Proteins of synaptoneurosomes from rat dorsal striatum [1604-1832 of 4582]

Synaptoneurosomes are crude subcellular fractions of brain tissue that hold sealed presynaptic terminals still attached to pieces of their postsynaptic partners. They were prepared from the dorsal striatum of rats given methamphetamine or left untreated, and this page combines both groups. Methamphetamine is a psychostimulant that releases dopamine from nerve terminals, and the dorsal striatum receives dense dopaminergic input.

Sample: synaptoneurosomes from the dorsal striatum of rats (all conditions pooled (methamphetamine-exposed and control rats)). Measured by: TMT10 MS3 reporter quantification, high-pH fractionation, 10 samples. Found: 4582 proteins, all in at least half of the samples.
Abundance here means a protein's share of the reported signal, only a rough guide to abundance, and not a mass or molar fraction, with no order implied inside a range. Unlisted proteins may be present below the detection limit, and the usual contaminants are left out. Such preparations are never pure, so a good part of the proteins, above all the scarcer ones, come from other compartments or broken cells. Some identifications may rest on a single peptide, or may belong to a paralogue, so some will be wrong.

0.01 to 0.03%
- Abl-interactor 2 (Abi2)
- Actin-binding LIM protein 2 (Ablim2)
- Arf-GAP with coiled-coil, ANK repeat and PH domain-containing protein 2 (Acap2)
- Acetyl-coenzyme A synthetase (Acss1)
- ADAM metallopeptidase domain 23 (Adam23)
- Hydroxyacid-oxoacid transhydrogenase, mitochondrial (Adhfe1)
- Adenosine kinase (Adk)
- Proteasomal ubiquitin receptor ADRM1 (Adrm1)
- Adenylosuccinate lyase (Adsl)
- 1-acylglycerol-3-phosphate O-acyltransferase 3 (Agpat3)
- Adenosylhomocysteinase (Ahcy)
- Adenylate kinase 2, mitochondrial (Ak2)
- Annexin (Anxa7)
- AP-1 complex subunit gamma (Ap1g1)
- Adenomatous polyposis coli protein (Apc)
- Rho GTPase-activating protein 35 (Arhgap35)
- Rho GTPase activating protein 5 (Arhgap5)
- Rho guanine nucleotide exchange factor 12 (Arhgef12)
- Acid ceramidase (Asah1)
- Outer mitochondrial transmembrane helix translocase (Atad1)
- Phospholipid-transporting ATPase (Atp8a2)
- BAG cochaperone 2 (Bag2)
- BAG cochaperone 4 (Bag4)
- 2-oxoisovalerate dehydrogenase subunit alpha, mitochondrial (Bckdha)
- 2-oxoisovalerate dehydrogenase subunit beta, mitochondrial (Bckdhb)
- D-beta-hydroxybutyrate dehydrogenase, mitochondrial (Bdh1)
- UHRF1 binding protein 1-like (Bltp3b)
- BLOC-1-related complex subunit 7 (Borcs7)
- C1q and TNF related 4 (C1qtnf4)
- Voltage-dependent P/Q-type calcium channel subunit alpha-1A (Cacna1a)
- Voltage-dependent L-type calcium channel subunit beta-1 (Cacnb1)
- Voltage-dependent L-type calcium channel subunit beta-3 (Cacnb3)
- Voltage-dependent calcium channel gamma-2 subunit (Cacng2)
- Calretinin (Calb2)
- Carbonyl reductase [NADPH] 1 (Cbr1)
- Coiled-coil and C2 domain-containing protein 1A (Cc2d1a)
- Coiled-coil domain containing 136 (Ccdc136)
- Coiled coil domain containing 88A (Ccdc88a)
- CD44 antigen (Cd44)
- Cadherin-2 (Cdh2)
- Centrosomal protein 170 (Cep170)
- Centrosomal protein 170B (Cep170b)
- CDGSH iron-sulfur domain-containing protein 2 (Cisd2)
- CKLF-like MARVEL transmembrane domain containing 5 (Cmtm5)
- COMM domain containing 7 (Commd7)
- Coronin (Coro2a)
- Coronin-7 (Coro7)
- Copine-7 (Cpne7)
- Cytokine receptor-like factor 3 (Crlf3)
- Casein kinase 1 epsilon (Csnk1e)
- Cytoglobin (Cygb)
- CXXC motif containing zinc binding protein (Czib)
- Diacylglycerol lipase-alpha (Dagla)
- Dynactin subunit 5 (Dctn5)
- Dolichyl-diphosphooligosaccharide--protein glycosyltransferase 48 kDa subunit (Ddost)
- RNA helicase (Ddx19b)
- Diacylglycerol kinase iota (Dgki)
- Disks large-associated protein 1 (Dlgap1)
- DnaJ homolog subfamily A member 1 (Dnaja1)
- DnaJ heat shock protein family (Hsp40) member B2 (Dnajb2)
- Cytoplasmic dynein 1 intermediate chain 2 (Dync1i2)
- Cytoplasmic dynein 1 light intermediate chain 2 (Dync1li2)
- Enoyl-CoA delta isomerase 1, mitochondrial (Eci1)
- EH-domain containing 4 (Ehd4)
- ELMO domain containing 2 (Elmod2)
- ER membrane protein complex subunit 1 (Emc1)
- Echinoderm microtubule-associated protein-like 1 (Eml1)
- Ena/VASP-like protein (Evl)
- Exocyst complex component 3 (Exoc3)
- Exocyst complex component (Exoc6b)
- Protein FAM131B (Fam131b)
- Family with sequence similarity 171, member A1 (Fam171a1)
- Farnesyl pyrophosphate synthase (Fdps)
- NADPH:adrenodoxin oxidoreductase, mitochondrial (Fdxr)
- peptidylprolyl isomerase (Fkbp2)
- Formin-like 1 (Fmnl1)
- Glutamate carboxypeptidase 2 (Folh1)
- Phospholemman (Fxyd1)
- Glucose-6-phosphate 1-dehydrogenase (G6pdx)
- Gamma-aminobutyric acid receptor subunit gamma-3 (Gabrg3)
- Elongation factor G, mitochondrial (Gfm1)
- Geranylgeranyl pyrophosphate synthase (Ggps1)
- Gap junction alpha-1 protein (Gja1)
- Glycerol kinase (Gk)
- Uracil nucleotide/cysteinyl leukotriene receptor (Gpr17)
- Alanine aminotransferase 1 (Gpt)
- Metabotropic glutamate receptor 4 (Grm4)
- histidine--tRNA ligase (Hars2)
- HCLS1-associated protein X-1 (Hax1)
- Vigilin (Hdlbp)
- 3-hydroxyisobutyryl-CoA hydrolase, mitochondrial (Hibch)
- 3-hydroxyacyl-CoA dehydrogenase type-2 (Hsd17b10)
- Very-long-chain 3-oxoacyl-CoA reductase (Hsd17b12)
- E3 ubiquitin-protein ligase HUWE1 (Huwe1)
- Immunoglobulin superfamily member 11 (Igsf11)
- Inverted formin 2 (Inf2)
- Inositol polyphosphate-1-phosphatase (Inpp1)
- Importin 7 (Ipo7)
- Iron-sulfur cluster assembly 1 homolog, mitochondrial (Isca1)
- Junctional cadherin 5 associated (Jcad)
- KN motif and ankyrin repeat domains 4 (Kank4)
- Kinesin-like protein KIF21B (Kif21b)
- Mast/stem cell growth factor receptor (Kit)
- Protein ERGIC-53 (Lman1)
- Lysosomal cobalamin transport escort protein LMBD1 (Lmbrd1)
- 40S ribosomal protein S12 (LOC100364427)
- Leucine-rich repeat-containing protein 59 (Lrrc59)
- Latexin (Lxn)
- Mitogen-activated protein kinase kinase kinase kinase 5 (Map4k5)
- MTOR associated protein, eak-7 homolog (Meak7)
- Enoyl-[acyl-carrier-protein] reductase, mitochondrial (Mecr)
- Misshapen-like kinase 1 (Mink1)
- Mas-related G-protein coupled receptor member E (Mrgpre)
- Large ribosomal subunit protein mL41 (Mrpl41)
- NADH-ubiquinone oxidoreductase chain 4 (Mt-nd4)
- Serine/threonine-protein kinase mTOR (Mtor)
- NEDD8-activating enzyme E1 regulatory subunit (Nae1)
- N-acetylneuraminate synthase (Nans)
- ATP-dependent (S)-NAD(P)H-hydrate dehydratase (Naxd)
- Neutral cholesterol ester hydrolase 1 (Nceh1)
- NCK interacting protein with SH3 domain (Nckipsd)
- BOS complex subunit NCLN (Ncln)
- Nuclear receptor coactivator 7 (Ncoa7)
- NADH dehydrogenase [ubiquinone] 1 alpha subcomplex subunit 8 (Ndufa8)
- Protein arginine methyltransferase NDUFAF7, mitochondrial (Ndufaf7)
- NADH dehydrogenase [ubiquinone] iron-sulfur protein 5 (Ndufs5)
- Nexilin (Nexn)
- Neuroligin-2 (Nlgn2)
- Nucleobindin-1 (Nucb1)
- Diphosphoinositol polyphosphate phosphohydrolase 1 (Nudt3)
- ADP-ribose pyrophosphatase, mitochondrial (Nudt9)
- Optic atrophy 3 (autosomal recessive, with chorea and spastic paraplegia) (Opa3)
- Polyadenylate-binding protein 1 (Pabpc1)
- Protocadherin 9 (Pcdh9)
- Protein disulfide-isomerase A6 (Pdia6)
- Astrocytic phosphoprotein PEA-15 (Pea15)
- Phosphorylase b kinase regulatory subunit (Phkb)
- Phosphatidylinositol-binding clathrin assembly protein (Picalm)
- Putative phospholipase B-like 2 (Plbd2)
- Proteolipid protein 2 (Plp2)
- Serine/threonine-protein phosphatase 2A 56 kDa regulatory subunit beta isoform (Ppp2r5b)
- cAMP-dependent protein kinase type I-beta regulatory subunit (Prkar1b)
- Proline-rich transmembrane protein 1 (Prrt1)
- Proline-rich transmembrane protein 3 (Prrt3)
- Protein prune homolog 2 (Prune2)
- Proteasome subunit alpha type-3 (Psma3)
- Proteasome subunit alpha type-6 (Psma6)
- Proteasome subunit alpha type-7 (Psma7)
- 26S proteasome regulatory subunit 7 (Psmc2)
- Proteasome 26S subunit, ATPase 6 (Psmc6)
- Proteasome 26S subunit, non-ATPase 3 (Psmd3)
- Phosphatidylglycerophosphatase and protein-tyrosine phosphatase 1 (Ptpmt1)
- protein-tyrosine-phosphatase (Ptprd)
- protein-tyrosine-phosphatase (Ptprj)
- Receptor-type tyrosine-protein phosphatase zeta (Ptprz1)
- aminoacyl-tRNA hydrolase (Ptrhd1)
- Pituitary tumor-transforming gene 1 protein-interacting protein (Pttg1ip)
- Poly(U)-binding-splicing factor PUF60 (Puf60)
- Ras-related protein Rab-12 (Rab12)
- Ras-related protein Rab-5A (Rab5a)
- Ras-related protein Rab-8A (Rab8a)
- Ras-related protein Rab-8B (Rab8b)
- Ras-related protein Ral-B (Ralb)
- RAS protein activator like 2 (Rasal2)
- GTP-binding protein Rhes (Rasd2)
- Regulator of G-protein signaling 7-binding protein (Rgs7bp)
- Large ribosomal subunit protein uL5 (Rpl11)
- Large ribosomal subunit protein uL11 (Rpl12)
- Large ribosomal subunit protein eL19 (Rpl19)
- Similar to 60S ribosomal protein L4 (L1) (Rpl4-ps1)
- Large ribosomal subunit protein uL6 (Rpl9)
- Small ribosomal subunit protein uS17 (Rps11)
- Small ribosomal subunit protein uS9 (Rps16)
- Small ribosomal subunit protein uS5 (Rps2)
- Small ribosomal subunit protein eS4 (Rps4x)
- Regulatory associated protein of MTOR, complex 1 (Rptor)
- Reticulon 4 interacting protein 1 (Rtn4ip1)
- RNA transcription, translation and transport factor protein (Rtraf)
- Saccharopine dehydrogenase-like oxidoreductase (Sccpdh)
- Methanethiol oxidase (Selenbp1)
- Serine incorporator 1 (Serinc1)
- SH3 domain binding glutamate-rich protein like (Sh3bgrl1)
- Superkiller complex protein 8 (Skic8)
- Vesicular glutamate transporter 2 (Slc17a6)
- Mitochondrial carnitine/acylcarnitine carrier protein (Slc25a20)
- Solute carrier family 25 member 23 (Slc25a23)
- Anion exchange protein 3 (Slc4a3)
- Small integral membrane protein 26 (Smim26)
- Sorting nexin-1 (Snx1)
- Signal peptidase complex subunit 2 (Spcs2)
- SLIT-ROBO Rho GTPase activating protein 1 (Srgap1)
- Sorcin (Sri)
- Signal recognition particle subunit SRP68 (Srp68)
- Stomatin-like protein 2, mitochondrial (Stoml2)
- Serine-threonine kinase receptor-associated protein (Strap)
- Syntaxin-3 (Stx3)
- Succinate--CoA ligase (Suclg2)
- Protein SGT1 homolog (Sugt1)
- Synaptotagmin-17 (Syt17)
- Synaptotagmin-5 (Syt5)
- Threonine--tRNA ligase 1, cytoplasmic (Tars1)
- T-complex 11 like 1 (Tcp11l1)
- Acyl-coenzyme A thioesterase THEM4 (Them4)
- Protein THEM6 (Them6)
- Mitochondrial import inner membrane translocase subunit Tim21 (Timm21)
- Tight junction protein 2 (Tjp2)
- Transmembrane protein 120A (Tmem120a)
- RGD1563224 protein (Tmem65)
- Tropomodulin-1 (Tmod1)
- Thioredoxin-related transmembrane protein 2 (Tmx2)
- Mitochondrial import receptor subunit TOM22 homolog (Tomm22)
- Mitochondrial import receptor subunit TOM40 homolog (Tomm40)
- Mitochondrial import receptor subunit TOM40B (Tomm40l)
- Trophoblast glycoprotein (Tpbg)
- Tubulin polymerization-promoting protein (Tppp)
- Trafficking protein particle complex subunit 2-like protein (Trappc2l)
- Trafficking protein particle complex subunit 5 (Trappc5)
- RING-type E3 ubiquitin transferase (Trim32)
- Tetratricopeptide repeat domain 9 (Ttc9)
- Thioredoxin domain-containing protein 12 (Txndc12)
- Thioredoxin reductase 2, mitochondrial (Txnrd2)
- NEDD8-activating enzyme E1 catalytic subunit (Uba3)
- 2-hydroxyacylsphingosine 1-beta-galactosyltransferase (Ugt8)
- Vesicle-associated membrane protein-associated protein B (Vapb)
- Vacuolar protein sorting-associated protein 33B (Vps33b)
- WD repeat domain 47 (Wdr47)
- Xaa-Pro aminopeptidase 1 (Xpnpep1)
- Protein ZNF365 (Znf365)
- Zyg-11 family member B, cell cycle regulator (Zyg11b)